**atp1a1a.4 (Sodium/potassium-transporting ATPase subunit alpha) in Danio rerio**

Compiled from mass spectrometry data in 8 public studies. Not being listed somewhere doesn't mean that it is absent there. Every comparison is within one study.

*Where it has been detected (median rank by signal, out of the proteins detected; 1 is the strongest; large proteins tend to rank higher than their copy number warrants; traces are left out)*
- larval trunk  #180 of 5700 (1 study)
- larva  #420 of 3700 (2 studies, 360 to 470)
- endothelial cells  #330 of 2000 (1 study)
- gastrointestinal tract  #460 of 1700 (1 study)
- embryo  #650 of 1500 (1 study)
- sperm  #2700 of 4700 (1 study)

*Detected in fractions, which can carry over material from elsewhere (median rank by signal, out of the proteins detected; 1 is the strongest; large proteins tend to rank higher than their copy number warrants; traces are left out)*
- skeletal muscle, mitochondria  #28 of 1100 (1 study)